Danio rerio RNA-binding protein PNO1 (pno1) [Q6VEU3]

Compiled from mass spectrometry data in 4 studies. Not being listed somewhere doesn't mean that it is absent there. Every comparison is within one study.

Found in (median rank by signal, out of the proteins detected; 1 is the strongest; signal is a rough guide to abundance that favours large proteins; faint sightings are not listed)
  embryo	rank 2400 of 7700 (1 study)
  PAC2 cells	rank 2800 of 6400 (1 study)
  larva	rank 3600 of 6000 (1 study)
  larval trunk	rank 3700 of 5700 (1 study)

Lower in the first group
  zebrafish PAC2 embryonic cell line cultured cells; day 14 (stationary phase) vs day 8 (exponential phase): 2x (n=4)
  zebrafish PAC2 embryonic cell line cultured cells; day 28 (late stationary phase) vs day 4 (early exponential phase): 2.2x (n=3)
  zebrafish PAC2 embryonic cell line cultured cells; day 18 (early stationary phase) vs day 7 (mid-exponential phase): 2.2x (n=3)